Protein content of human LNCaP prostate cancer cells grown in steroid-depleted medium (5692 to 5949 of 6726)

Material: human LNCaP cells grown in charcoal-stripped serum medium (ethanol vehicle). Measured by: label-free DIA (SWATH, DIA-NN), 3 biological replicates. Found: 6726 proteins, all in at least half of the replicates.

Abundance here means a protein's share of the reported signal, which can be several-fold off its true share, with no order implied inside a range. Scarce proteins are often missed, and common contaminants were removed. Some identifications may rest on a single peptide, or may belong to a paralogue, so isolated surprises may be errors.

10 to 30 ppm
gene name	protein id	protein
ACAD11	Q709F0	Acyl-CoA dehydrogenase family member 11
AKAP10	O43572	A-kinase anchor protein 10, mitochondrial
ALAS1	P13196	5-aminolevulinate synthase, non-specific, mitochondrial
ALKBH3	Q96Q83	Alpha-ketoglutarate-dependent dioxygenase alkB homolog 3
AP1AR	Q63HQ0	AP-1 complex-associated regulatory protein
AP1S2	P56377	AP-1 complex subunit sigma-2
ATP11C	Q8NB49	Phospholipid-transporting ATPase IG
ATP13A3	Q9H7F0	Polyamine-transporting ATPase 13A3
AZGP1	P25311	Zinc-alpha-2-glycoprotein
BCAR1	P56945	Breast cancer anti-estrogen resistance protein 1
BCHE	P06276	Cholinesterase
BCL2L2	Q92843	Bcl-2-like protein 2
BIRC2	Q13490	Baculoviral IAP repeat-containing protein 2
BRMS1L	Q5PSV4	Breast cancer metastasis-suppressor 1-like protein
BTBD2	Q9BX70	BTB/POZ domain-containing protein 2
C1GALT1	Q9NS00	Glycoprotein-N-acetylgalactosamine 3-beta-galactosyltransferase 1
C2CD2	Q9Y426	C2 domain-containing protein 2
C2orf49	Q9BVC5	Ashwin
CACTIN	Q8WUQ7	Splicing factor Cactin
CCND3	P30281	G1/S-specific cyclin-D3
CCNH	P51946	Cyclin-H
CCNY	Q8ND76	Cyclin-Y
CENATAC	Q86UT8	Centrosomal AT-AC splicing factor
CIC	Q96RK0	Protein capicua homolog
CLCN2	P51788	Chloride channel protein 2
CLDN12	P56749	Claudin-12
CLSPN	Q9HAW4	Claspin
CMIP	Q8IY22	C-Maf-inducing protein
CREB3L4	Q8TEY5	Cyclic AMP-responsive element-binding protein 3-like protein 4
DNAJC16	Q9Y2G8	DnaJ homolog subfamily C member 16
DOCK5	Q9H7D0	Dedicator of cytokinesis protein 5
DOLK	Q9UPQ8	Dolichol kinase
DOLPP1	Q86YN1	Dolichyldiphosphatase 1
DOP1B	Q9Y3R5	Protein DOP1B
EFNA5	P52803	Ephrin-A5
EHBP1	Q8NDI1	EH domain-binding protein 1
ELP4	Q96EB1	Elongator complex protein 4
EML1	O00423	Echinoderm microtubule-associated protein-like 1
EPDR1	Q9UM22	Mammalian ependymin-related protein 1
EPHB3	P54753	Ephrin type-B receptor 3
EXOC6B	Q9Y2D4	Exocyst complex component 6B
FAM174B	Q3ZCQ3	Membrane protein FAM174B
FAM83H	Q6ZRV2	Protein FAM83H
FOXJ2	Q9P0K8	Forkhead box protein J2
FZD6	O60353	Frizzled-6
GAN	Q9H2C0	Gigaxonin
GASK1B	Q6UWH4	Golgi-associated kinase 1B
GATAD1	Q8WUU5	GATA zinc finger domain-containing protein 1
GBA2	Q9HCG7	Non-lysosomal glucosylceramidase
GLMP	Q8WWB7	Glycosylated lysosomal membrane protein
GNB4	Q9HAV0	Guanine nucleotide-binding protein subunit beta-4
GPALPP1	Q8IXQ4	GPALPP motifs-containing protein 1
GPAM	Q9HCL2	Glycerol-3-phosphate acyltransferase 1, mitochondrial
GSTCD	Q8NEC7	Glutathione S-transferase C-terminal domain-containing protein
HERC2	O95714	E3 ubiquitin-protein ligase HERC2
HMG20A	Q9NP66	High mobility group protein 20A
HNRNPA1L2	Q32P51	Heterogeneous nuclear ribonucleoprotein A1-like 2
IFT172	Q9UG01	Intraflagellar transport protein 172 homolog
IL1RAP	Q9NPH3	Interleukin-1 receptor accessory protein
ITGB5	P18084	Integrin beta-5
ITM2B	Q9Y287	Integral membrane protein 2B
KANSL1	Q7Z3B3	KAT8 regulatory NSL complex subunit 1
KBTBD4	Q9NVX7	Kelch repeat and BTB domain-containing protein 4
KIF23	Q02241	Kinesin-like protein KIF23
KIF5C	O60282	Kinesin heavy chain isoform 5C
KLHL42	Q9P2K6	Kelch-like protein 42
LHPP	Q9H008	Phospholysine phosphohistidine inorganic pyrophosphate phosphatase
LIAS	O43766	Lipoyl synthase, mitochondrial
LIPT2	A6NK58	Octanoyl-[acyl-carrier-protein]:protein N-octanoyltransferase LIPT2, mitochondrial
LRRN1	Q6UXK5	Leucine-rich repeat neuronal protein 1
LTBP3	Q9NS15	Latent-transforming growth factor beta-binding protein 3
MAGEA4	P43358	Melanoma-associated antigen 4
MANSC1	Q9H8J5	MANSC domain-containing protein 1
MAU2	Q9Y6X3	MAU2 chromatid cohesion factor homolog
MAZ	P56270	Myc-associated zinc finger protein
MBP	P02686	Myelin basic protein
MCL1	Q07820	Induced myeloid leukemia cell differentiation protein Mcl-1
MCUR1	Q96AQ8	Mitochondrial calcium uniporter regulator 1
MIER3	Q7Z3K6	Mesoderm induction early response protein 3
MND1	Q9BWT6	Meiotic nuclear division protein 1 homolog
MSRA	Q9UJ68	Mitochondrial peptide methionine sulfoxide reductase
NEURL4	Q96JN8	Neuralized-like protein 4
NR2C2	P49116	Nuclear receptor subfamily 2 group C member 2
ORC4	O43929	Origin recognition complex subunit 4
P2RX4	Q99571	P2X purinoceptor 4
PAFAH2	Q99487	Platelet-activating factor acetylhydrolase 2, cytoplasmic
PDP1	Q9P0J1	[Pyruvate dehydrogenase [acetyl-transferring]]-phosphatase 1, mitochondrial
PEX1	O43933	Peroxisomal ATPase PEX1
PHIP	Q8WWQ0	PH-interacting protein
PHLDA3	Q9Y5J5	Pleckstrin homology-like domain family A member 3
PI4KB	Q9UBF8	Phosphatidylinositol 4-kinase beta
PIGG	Q5H8A4	GPI ethanolamine phosphate transferase 2, catalytic subunit
PLA2G6	O60733	85/88 kDa calcium-independent phospholipase A2
PLEKHA6	Q9Y2H5	Pleckstrin homology domain-containing family A member 6
POLI	Q9UNA4	DNA polymerase iota
PPP1R21	Q6ZMI0	Protein phosphatase 1 regulatory subunit 21
PTPN13	Q12923	Tyrosine-protein phosphatase non-receptor type 13
PTPRJ	Q12913	Receptor-type tyrosine-protein phosphatase eta
PWWP2B	Q6NUJ5	PWWP domain-containing protein 2B
PYGL	P06737	Glycogen phosphorylase, liver form
RAD51	Q06609	DNA repair protein RAD51 homolog 1
RASEF	Q8IZ41	Ras and EF-hand domain-containing protein
RBM45	Q8IUH3	RNA-binding protein 45
RCHY1	Q96PM5	RING finger and CHY zinc finger domain-containing protein 1
RFXAP	O00287	Regulatory factor X-associated protein
RIGI	O95786	Antiviral innate immune response receptor RIG-I
RIMOC1	A6NDU8	RAB7A-interacting MON1-CCZ1 complex subunit 1
RIPK2	O43353	Receptor-interacting serine/threonine-protein kinase 2
RMI1	Q9H9A7	RecQ-mediated genome instability protein 1
RNF181	Q9P0P0	E3 ubiquitin-protein ligase RNF181
RTN1	Q16799	Reticulon-1
RXRB	P28702	Retinoic acid receptor RXR-beta
SCAI	Q8N9R8	Protein SCAI
SCFD2	Q8WU76	Sec1 family domain-containing protein 2
SELENOM	Q8WWX9	Selenoprotein M
SELENOO	Q9BVL4	Protein adenylyltransferase SelO, mitochondrial
SETDB1	Q15047	Histone-lysine N-methyltransferase SETDB1
SH3RF1	Q7Z6J0	E3 ubiquitin-protein ligase SH3RF1
SLC19A2	O60779	Thiamine transporter 1
SLC25A35	Q3KQZ1	Solute carrier family 25 member 35
SLC25A44	Q96H78	Solute carrier family 25 member 44
SLC27A5	Q9Y2P5	Long-chain fatty acid transport protein 5
SLC38A7	Q9NVC3	Sodium-coupled neutral amino acid transporter 7
SLC9A7	Q96T83	Sodium/hydrogen exchanger 7
SLU7	O95391	Pre-mRNA-splicing factor SLU7
SNX30	Q5VWJ9	Sorting nexin-30
SORBS2	O94875	Sorbin and SH3 domain-containing protein 2
SPC24	Q8NBT2	Kinetochore protein Spc24
SRGAP2	O75044	SLIT-ROBO Rho GTPase-activating protein 2
SSX2IP	Q9Y2D8	Afadin- and alpha-actinin-binding protein
TFAP2C	Q92754	Transcription factor AP-2 gamma
THADA	Q6YHU6	tRNA (32-2'-O)-methyltransferase regulator THADA
THAP4	Q8WY91	Peroxynitrite isomerase THAP4
TLE1	Q04724	Transducin-like enhancer protein 1
TMEM161B	Q8NDZ6	Transmembrane protein 161B
TMEM164	Q5U3C3	Transmembrane protein 164
TMEM208	Q9BTX3	Transmembrane protein 208
TNIP1	Q15025	TNFAIP3-interacting protein 1
TRAPPC10	P48553	Trafficking protein particle complex subunit 10
TRIT1	Q9H3H1	tRNA dimethylallyltransferase
TSPAN14	Q8NG11	Tetraspanin-14
TXNDC16	Q9P2K2	Thioredoxin domain-containing protein 16
TYW5	A2RUC4	tRNA wybutosine-synthesizing protein 5
UIMC1	Q96RL1	BRCA1-A complex subunit RAP80
URGCP	Q8TCY9	Up-regulator of cell proliferation
USP25	Q9UHP3	Ubiquitin carboxyl-terminal hydrolase 25
VRK2	Q86Y07	Serine/threonine-protein kinase VRK2
WRAP73	Q9P2S5	WD repeat-containing protein WRAP73
YIPF1	Q9Y548	Protein YIPF1
ZBED1	O96006	E3 SUMO-protein ligase ZBED1
ZCCHC17	Q9NP64	Zinc finger CCHC domain-containing protein 17
ZCCHC3	Q9NUD5	Zinc finger CCHC domain-containing protein 3
ZCCHC9	Q8N567	Zinc finger CCHC domain-containing protein 9
ZNF143	P52747	Zinc finger protein 143
ZNF668	Q96K58	Zinc finger protein 668
ZNF687	Q8N1G0	Zinc finger protein 687

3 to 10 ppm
gene name	protein id	name
ACSF2	Q96CM8	Medium-chain acyl-CoA ligase ACSF2, mitochondrial
ADARB1	P78563	Double-stranded RNA-specific editase 1
ADRB2	P07550	Beta-2 adrenergic receptor
ANXA1	P04083	Annexin A1
APLP2	Q06481	Amyloid beta precursor like protein 2
ASB1	Q9Y576	Ankyrin repeat and SOCS box protein 1
CASC3	O15234	Protein CASC3
CDK13	Q14004	Cyclin-dependent kinase 13
CEMIP2	Q9UHN6	Cell surface hyaluronidase CEMIP2
CEP192	Q8TEP8	Centrosomal protein of 192 kDa
CEP44	Q9C0F1	Centrosomal protein of 44 kDa
CFAP97	Q9P2B7	Cilia- and flagella-associated protein 97
CHCHD5	Q9BSY4	Coiled-coil-helix-coiled-coil-helix domain-containing protein 5
CHD1	O14646	Chromodomain-helicase-DNA-binding protein 1
COL4A1	P02462	Collagen alpha-1(IV) chain
COQ3	Q9NZJ6	Ubiquinone biosynthesis O-methyltransferase, mitochondrial
CYP20A1	Q6UW02	Cytochrome P450 20A1
DYNC2I2	Q96EX3	Cytoplasmic dynein 2 intermediate chain 2
EIF2AK3	Q9NZJ5	Eukaryotic translation initiation factor 2-alpha kinase 3
ESCO2	Q56NI9	N-acetyltransferase ESCO2
EXOC6	Q8TAG9	Exocyst complex component 6
FBXL8	Q96CD0	F-box/LRR-repeat protein 8
GABPB1	Q06547	GA-binding protein subunit beta-1
GBP2	P32456	Guanylate-binding protein 2
GPATCH8	Q9UKJ3	G patch domain-containing protein 8
GRN	P28799	Progranulin
ILRUN	Q9H6K1	Protein ILRUN
INTS15	Q96N11	Integrator complex subunit 15
KCNAB2	Q13303	Voltage-gated potassium channel subunit beta-2
KCTD15	Q96SI1	BTB/POZ domain-containing protein KCTD15
KDM4B	O94953	Lysine-specific demethylase 4B
KXD1	Q9BQD3	KxDL motif-containing protein 1
L3MBTL3	Q96JM7	Lethal(3)malignant brain tumor-like protein 3
MAGI1	Q96QZ7	Membrane-associated guanylate kinase, WW and PDZ domain-containing protein 1
MCTP2	Q6DN12	Multiple C2 and transmembrane domain-containing protein 2
METTL9	Q9H1A3	Protein-L-histidine N-pros-methyltransferase
MTRF1L	Q9UGC7	Peptide chain release factor 1-like, mitochondrial
NCOA1	Q15788	Nuclear receptor coactivator 1
NEBL	O76041	Nebulette
NECTIN2	Q92692	Nectin-2
NECTIN4	Q96NY8	Nectin-4
NRBF2	Q96F24	Nuclear receptor-binding factor 2
NSMCE2	Q96MF7	E3 SUMO-protein ligase NSE2
PARVB	Q9HBI1	Beta-parvin
PCTP	Q9UKL6	Phosphatidylcholine transfer protein
PDSS2	Q86YH6	All trans-polyprenyl-diphosphate synthase PDSS2
PGK2	P07205	Phosphoglycerate kinase 2
PGPEP1	Q9NXJ5	Pyroglutamyl-peptidase 1
PHACTR4	Q8IZ21	Phosphatase and actin regulator 4
PIGM	Q9H3S5	GPI alpha-1,4-mannosyltransferase I, catalytic subunit
PLEKHB1	Q9UF11	Pleckstrin homology domain-containing family B member 1
PLPP5	Q8NEB5	Phospholipid phosphatase 5
POGK	Q9P215	Pogo transposable element with KRAB domain
POLE	Q07864	DNA polymerase epsilon catalytic subunit A
PRMT9	Q6P2P2	Protein arginine N-methyltransferase 9
PSD4	Q8NDX1	PH and SEC7 domain-containing protein 4
PSEN1	P49768	Presenilin-1
PSENEN	Q9NZ42	Gamma-secretase subunit PEN-2
PSMC3IP	Q9P2W1	Homologous-pairing protein 2 homolog
PTER	Q96BW5	N-acetyltaurine hydrolase
PTP4A2	Q12974	Protein tyrosine phosphatase type IVA 2
RAB20	Q9NX57	Ras-related protein Rab-20
RAB39B	Q96DA2	Ras-related protein Rab-39B
RAB40C	Q96S21	Ras-related protein Rab-40C
RAVER2	Q9HCJ3	Ribonucleoprotein PTB-binding 2
RBM19	Q9Y4C8	Probable RNA-binding protein 19
RCCD1	A6NED2	RCC1 domain-containing protein 1
RHOD	O00212	Rho-related GTP-binding protein RhoD
RUSC1	Q9BVN2	AP-4 complex accessory subunit RUSC1
SASH1	O94885	SAM and SH3 domain-containing protein 1
SC5D	O75845	Lathosterol oxidase
SCD5	Q86SK9	Stearoyl-CoA desaturase 5
SKA3	Q8IX90	Spindle and kinetochore-associated protein 3
SLC22A3	O75751	Solute carrier family 22 member 3
SLC25A36	Q96CQ1	Solute carrier family 25 member 36
SLC35F5	Q8WV83	Solute carrier family 35 member F5
SLC9A2	Q9UBY0	Sodium/hydrogen exchanger 2
SMCR8	Q8TEV9	Guanine nucleotide exchange protein SMCR8
SNX19	Q92543	Sorting nexin-19
SP1	P08047	Transcription factor Sp1
SP100	P23497	Nuclear autoantigen Sp-100
SPEN	Q96T58	Msx2-interacting protein
SREBF1	P36956	Sterol regulatory element-binding protein 1
STC2	O76061	Stanniocalcin-2
TENT2	Q6PIY7	Poly(A) RNA polymerase GLD2
TEX2	Q8IWB9	Testis-expressed protein 2
TIPIN	Q9BVW5	TIMELESS-interacting protein
TMEM268	Q5VZI3	Transmembrane protein 268
TRPT1	Q86TN4	tRNA 2'-phosphotransferase 1
TWSG1	Q9GZX9	Twisted gastrulation protein homolog 1
UBXN8	O00124	UBX domain-containing protein 8
UNC119	Q13432	Protein unc-119 homolog A
VASN	Q6EMK4	Vasorin
VTI1A	Q96AJ9	Vesicle transport through interaction with t-SNAREs homolog 1A
WDR24	Q96S15	GATOR2 complex protein WDR24
XPR1	Q9UBH6	Solute carrier family 53 member 1
XRCC3	O43542	DNA repair protein XRCC3
ZCCHC10	Q8TBK6	Zinc finger CCHC domain-containing protein 10
ZFTRAF1	P0DTL6	Zinc finger TRAF-type-containing protein 1
ZNF561	Q8N587	Zinc finger protein 561
ZSWIM8	A7E2V4	Zinc finger SWIM domain-containing protein 8
ZYG11B	Q9C0D3	Protein zyg-11 homolog B